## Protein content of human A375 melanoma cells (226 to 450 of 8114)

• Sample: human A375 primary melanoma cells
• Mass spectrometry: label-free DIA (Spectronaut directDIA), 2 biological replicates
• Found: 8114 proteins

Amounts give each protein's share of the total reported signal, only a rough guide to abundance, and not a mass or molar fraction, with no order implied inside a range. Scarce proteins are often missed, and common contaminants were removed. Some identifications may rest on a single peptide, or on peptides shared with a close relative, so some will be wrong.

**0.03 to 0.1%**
Gene	Accession	Protein name
AARS1	P49588	Alanine--tRNA ligase, cytoplasmic
ACADVL	P49748	Very long-chain specific acyl-CoA dehydrogenase, mitochondrial
ACLY	P53396	ATP-citrate synthase
ADH5	P11766	Alcohol dehydrogenase class-3
ADRM1	Q16186	Proteasomal ubiquitin receptor ADRM1
AHCY	P23526	Adenosylhomocysteinase
AK2	P54819	Adenylate kinase 2, mitochondrial
AKR1B1	P15121	Aldo-keto reductase family 1 member B1
ALDH1A3	P47895	Retinaldehyde dehydrogenase 3
ANP32B	Q92688	Acidic leucine-rich nuclear phosphoprotein 32 family member B
ANXA11	P50995	Annexin A11
APEX1	P27695	DNA repair nuclease/redox regulator APEX1
ARF4	P18085	ADP-ribosylation factor 4
ATAD3B	Q5T9A4	ATPase family AAA domain-containing protein 3B
ATIC	P31939	Bifunctional purine biosynthesis protein ATIC
ATP1A1	P05023	Sodium/potassium-transporting ATPase subunit alpha-1
BANF1	O75531	Barrier-to-autointegration factor
BOLA2	Q9H3K6	BolA-like protein 2
C1orf167	Q5SNV9	Uncharacterized protein C1orf167
CACYBP	Q9HB71	Calcyclin-binding protein
CAD	P27708	Multifunctional protein CAD
CALU	O43852	Calumenin
CAND1	Q86VP6	Cullin-associated NEDD8-dissociated protein 1
CANX	P27824	Calnexin
CAP1	Q01518	Adenylyl cyclase-associated protein 1
CAPZA1	P52907	F-actin-capping protein subunit alpha-1
CAPZB	P47756	F-actin-capping protein subunit beta
CDC37	Q16543	Hsp90 co-chaperone Cdc37
CLIC4	Q9Y696	Chloride intracellular channel protein 4
CLTA	P09496	Clathrin light chain A
CNBP	P62633	CCHC-type zinc finger nucleic acid binding protein
COPA	P53621	Coatomer subunit alpha
COPB2	P35606	Coatomer subunit beta'
COTL1	Q14019	Coactosin-like protein
COX5A	P20674	Cytochrome c oxidase subunit 5A, mitochondrial
COX5B	P10606	Cytochrome c oxidase subunit 5B, mitochondrial
COX6B1	P14854	Cytochrome c oxidase subunit 6B1
COX7A2	P14406	Cytochrome c oxidase subunit 7A2, mitochondrial
CS	O75390	Citrate synthase, mitochondrial
CSE1L	P55060	Exportin-2
DDT	P30046	D-dopachrome decarboxylase
DNAJA2	O60884	DnaJ homolog subfamily A member 2
DPYSL5	Q9BPU6	Dihydropyrimidinase-related protein 5
ECH1	Q13011	Delta(3,5)-Delta(2,4)-dienoyl-CoA isomerase, mitochondrial
EEF1B2	P24534	Elongation factor 1-beta
EIF2S1	P05198	Eukaryotic translation initiation factor 2 subunit 1
EIF2S2	P20042	Eukaryotic translation initiation factor 2 subunit 2
EIF3H	O15372	Eukaryotic translation initiation factor 3 subunit H
EIF4B	P23588	Eukaryotic translation initiation factor 4B
EIF4H	Q15056	Eukaryotic translation initiation factor 4H
EIF6	P56537	Eukaryotic translation initiation factor 6
ELAVL1	Q15717	ELAV-like protein 1
ELOB	Q15370	Elongin-B
EPHB4	P54760	Ephrin type-B receptor 4
EPRS1	P07814	Bifunctional glutamate/proline--tRNA ligase
ESD	P10768	S-formylglutathione hydrolase
ETF1	P62495	Eukaryotic peptide chain release factor subunit 1
ETFA	P13804	Electron transfer flavoprotein subunit alpha, mitochondrial
ETFB	P38117	Electron transfer flavoprotein subunit beta
ETHE1	O95571	Persulfide dioxygenase ETHE1, mitochondrial
EWSR1	Q01844	RNA-binding protein EWS
FASN	P49327	Fatty acid synthase
FKBP1A	P62942	Peptidyl-prolyl cis-trans isomerase FKBP1A
FLNA	P21333	Filamin-A
FUBP1	Q96AE4	Far upstream element-binding protein 1
FUCA2	Q9BTY2	Plasma alpha-L-fucosidase
G6PD	P11413	Glucose-6-phosphate 1-dehydrogenase
GART	P22102	Trifunctional purine biosynthetic protein adenosine-3
GFPT2	O94808	Glutamine--fructose-6-phosphate aminotransferase [isomerizing] 2
GMPS	P49915	GMP synthase [glutamine-hydrolyzing]
GNAS	P63092	Guanine nucleotide-binding protein G(s) subunit alpha isoforms short
GNB2	P62879	Guanine nucleotide-binding protein G(I)/G(S)/G(T) subunit beta-2
H1-4	P10412	Histone H1.4
H2AZ1/H2AZ2	P0C0S5	Histone H2A.Z
H2BC26	Q8N257	Histone H2B type 3-B
HADHA	P40939	Trifunctional enzyme subunit alpha, mitochondrial
HADHB	P55084	Trifunctional enzyme subunit beta, mitochondrial
HINT1	P49773	Adenosine 5'-monophosphoramidase HINT1
HMGB1	P09429	High mobility group protein B1
HNRNPA0	Q13151	Heterogeneous nuclear ribonucleoprotein A0
HNRNPA3	P51991	Heterogeneous nuclear ribonucleoprotein A3
HNRNPF	P52597	Heterogeneous nuclear ribonucleoprotein F
HNRNPL	P14866	Heterogeneous nuclear ribonucleoprotein L
HNRNPUL2	Q1KMD3	Heterogeneous nuclear ribonucleoprotein U-like protein 2
HPCAL1	P37235	Hippocalcin-like protein 1
HSD17B10	Q99714	3-hydroxyacyl-CoA dehydrogenase type-2
HSPB1	P04792	Heat shock protein beta-1
HSPH1	Q92598	Heat shock protein 105 kDa
IARS1	P41252	Isoleucine--tRNA ligase, cytoplasmic
IDH2	P48735	Isocitrate dehydrogenase [NADP], mitochondrial
KARS1	Q15046	Lysine--tRNA ligase
KHDRBS1	Q07666	KH domain-containing, RNA-binding, signal transduction-associated protein 1
LARS1	Q9P2J5	Leucine--tRNA ligase, cytoplasmic
LMNB1	P20700	Lamin-B1
MAN2C1	Q9NTJ4	Alpha-mannosidase 2C1
MANF	P55145	Mesencephalic astrocyte-derived neurotrophic factor
MARS1	P56192	Methionine--tRNA ligase, cytoplasmic
MATR3	P43243	Matrin-3
MT-CO2	P00403	Cytochrome c oxidase subunit 2
MTHFD1	P11586	C-1-tetrahydrofolate synthase, cytoplasmic
NAP1L1	P55209	Nucleosome assembly protein 1-like 1
NASP	P49321	Nuclear autoantigenic sperm protein
NAXE	Q8NCW5	NAD(P)H-hydrate epimerase
NDUFA4	O00483	Cytochrome c oxidase subunit NDUFA4
NME1	P15531	Nucleoside diphosphate kinase A
NOP58	Q9Y2X3	Nucleolar protein 58
NUDC	Q9Y266	Nuclear migration protein nudC
NUDT21	O43809	Cleavage and polyadenylation specificity factor subunit 5
OAT	P04181	Ornithine aminotransferase, mitochondrial
ORC1	Q13415	Origin recognition complex subunit 1
P4HB	P07237	Protein disulfide-isomerase
PA2G4	Q9UQ80	Proliferation-associated protein 2G4
PABPC4	Q13310	Polyadenylate-binding protein 4
PAGE5	Q96GU1	P antigen family member 5
PAICS	P22234	Bifunctional phosphoribosylaminoimidazole carboxylase/phosphoribosylaminoimidazole succinocarboxamide synthetase
PARP1	P09874	Poly [ADP-ribose] polymerase 1
PDHA1	P08559	Pyruvate dehydrogenase E1 component subunit alpha, somatic form, mitochondrial
PDIA4	P13667	Protein disulfide-isomerase A4
PEBP1	P30086	Phosphatidylethanolamine-binding protein 1
PGD	P52209	6-phosphogluconate dehydrogenase, decarboxylating
PGLS	O95336	6-phosphogluconolactonase
PHGDH	O43175	D-3-phosphoglycerate dehydrogenase
PLEC	Q15149	Plectin
PLIN3	O60664	Perilipin-3
PLOD3	O60568	Multifunctional procollagen lysine hydroxylase and glycosyltransferase LH3
PLXNA1	Q9UIW2	Plexin-A1
PRKDC	P78527	DNA-dependent protein kinase catalytic subunit
PRPF19	Q9UMS4	Pre-mRNA-processing factor 19
PSAP	P07602	Prosaposin
PSMA1	P25786	Proteasome subunit alpha type-1
PSMA4	P25789	Proteasome subunit alpha type-4
PSMA6	P60900	Proteasome subunit alpha type-6
PSMA7	O14818	Proteasome subunit alpha type-7
PSMB1	P20618	Proteasome subunit beta type-1
PSMB2	P49721	Proteasome subunit beta type-2
PSMB6	P28072	Proteasome subunit beta type-6
PSMC6	P62333	26S proteasome regulatory subunit 10B
PSMD14	O00487	26S proteasome non-ATPase regulatory subunit 14
PSME1	Q06323	Proteasome activator complex subunit 1
PTGES3	Q15185	Prostaglandin E synthase 3
PTMS	P20962	Parathymosin
PUF60	Q9UHX1	Poly(U)-binding-splicing factor PUF60
RAC1	P63000	Ras-related C3 botulinum toxin substrate 1
RAD23B	P54727	UV excision repair protein RAD23 homolog B
RANBP1	P43487	Ran-specific GTPase-activating protein
RBBP4	Q09028	Histone-binding protein RBBP4
RBM12	Q9NTZ6	RNA-binding protein 12
RBMX	P38159	RNA-binding motif protein, X chromosome
RCC1	P18754	Regulator of chromosome condensation
RCC2	Q9P258	Protein RCC2
RNH1	P13489	Ribonuclease inhibitor
RPL10	P27635	Large ribosomal subunit protein uL16
RPL10A	P62906	Large ribosomal subunit protein uL1
RPL14	P50914	Large ribosomal subunit protein eL14
RPL24	P83731	Large ribosomal subunit protein eL24
RPL26L1	Q9UNX3	Ribosomal protein uL24-like
RPL28	P46779	Large ribosomal subunit protein eL28
RPL29	P47914	Large ribosomal subunit protein eL29
RPL32	P62910	Large ribosomal subunit protein eL32
RPL34	P49207	Large ribosomal subunit protein eL34
RPL38	P63173	Large ribosomal subunit protein eL38
RPL5	P46777	Large ribosomal subunit protein uL18
RPS11	P62280	Small ribosomal subunit protein uS17
RPS16	P62249	Small ribosomal subunit protein uS9
RPS17	P08708	Small ribosomal subunit protein eS17
RPS26	P62854	Small ribosomal subunit protein eS26
RPS27L	Q71UM5	Ribosomal protein eS27-like
RPS9	P46781	Small ribosomal subunit protein uS4
RSL1D1	O76021	Ribosomal L1 domain-containing protein 1
RUVBL2	Q9Y230	RuvB-like 2
S100A10	P60903	Protein S100-A10
S100A4	P26447	Protein S100-A4
SETX	Q7Z333	Probable helicase senataxin
SF1	Q15637	Splicing factor 1
SF3B2	Q13435	Splicing factor 3B subunit 2
SF3B3	Q15393	Splicing factor 3B subunit 3
SHMT2	P34897	Serine hydroxymethyltransferase, mitochondrial
SKP1	P63208	S-phase kinase-associated protein 1
SLC25A3	Q00325	Solute carrier family 25 member 3
SLC3A2	P08195	Amino acid transporter heavy chain SLC3A2
SND1	Q7KZF4	Staphylococcal nuclease domain-containing protein 1
SNRNP70	P08621	U1 small nuclear ribonucleoprotein 70 kDa
SNRPD2	P62316	Small nuclear ribonucleoprotein Sm D2
SNRPGP15/SNRPG	A8MWD9	Putative small nuclear ribonucleoprotein G-like protein 15
SNU13	P55769	NHP2-like protein 1
SPRY4	Q9C004	Protein sprouty homolog 4
SRM	P19623	Spermidine synthase
SRP9	P49458	Signal recognition particle 9 kDa protein
SRSF6	Q13247	Serine/arginine-rich splicing factor 6
SRSF7	Q16629	Serine/arginine-rich splicing factor 7
SRSF9	Q13242	Serine/arginine-rich splicing factor 9
SSRP1	Q08945	FACT complex subunit SSRP1
ST13	P50502	Hsc70-interacting protein
SUB1	P53999	Activated RNA polymerase II transcriptional coactivator p15
SUPT16H	Q9Y5B9	FACT complex subunit SPT16
SYNE1	Q8NF91	Nesprin-1
TARS1	P26639	Threonine--tRNA ligase 1, cytoplasmic
TBCA	O75347	Tubulin-specific chaperone A
TCP1	P17987	T-complex protein 1 subunit alpha
THRAP3	Q9Y2W1	Thyroid hormone receptor-associated protein 3
TLN1	Q9Y490	Talin-1
TPM3	P06753	Tropomyosin alpha-3 chain
TPM4	P67936	Tropomyosin alpha-4 chain
TRA2B	P62995	Transformer-2 protein homolog beta
TRAP1	Q12931	Heat shock protein 75 kDa, mitochondrial
TUBA3C/TUBA3D	P0DPH7	Tubulin alpha-3C chain
TUBAL3	A6NHL2	Tubulin alpha chain-like 3
TUBB6	Q9BUF5	Tubulin beta-6 chain
TXNDC17	Q9BRA2	Thioredoxin domain-containing protein 17
U2AF2	P26368	Splicing factor U2AF 65 kDa subunit
UBA2	Q9UBT2	SUMO-activating enzyme subunit 2
UBE2K	P61086	Ubiquitin-conjugating enzyme E2 K
UBE2L3	P68036	Ubiquitin-conjugating enzyme E2 L3
UBE2M	P61081	NEDD8-conjugating enzyme Ubc12
UBE2V1	Q13404	Ubiquitin-conjugating enzyme E2 variant 1
USP5	P45974	Ubiquitin carboxyl-terminal hydrolase 5
VARS1	P26640	Valine--tRNA ligase
VDAC1	P21796	Non-selective voltage-gated ion channel VDAC1
VDAC2	P45880	Non-selective voltage-gated ion channel VDAC2
WDR1	O75083	WD repeat-containing protein 1
XRCC5	P13010	X-ray repair cross-complementing protein 5
XRCC6	P12956	X-ray repair cross-complementing protein 6
YARS1	P54577	Tyrosine--tRNA ligase, cytoplasmic
YBX1	P67809	Y-box-binding protein 1
YWHAQ	P27348	14-3-3 protein theta